## At5g25930, kinase family with leucine-rich repeat domain-containing protein, Arabidopsis thaliana [AT5G25930]

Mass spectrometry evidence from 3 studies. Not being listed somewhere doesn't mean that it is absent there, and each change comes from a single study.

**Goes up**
leaves of mature rosette of Arabidopsis thaliana | ciaf1-1 mutant vs wild type Col-0 | 1.4× (n=2)
12-day-old Arabidopsis thaliana seedlings | snap33-1 mutant vs wild type | 6.6× (n=3)

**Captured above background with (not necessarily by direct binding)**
GFP-trap pull-downs from rosette leaves of Arabidopsis thaliana 6 h after Pf0-1 avrRps4 infiltration | YFP-PAD4 pull-down vs YFP alone | quantified only in PAD4 WT (n=4)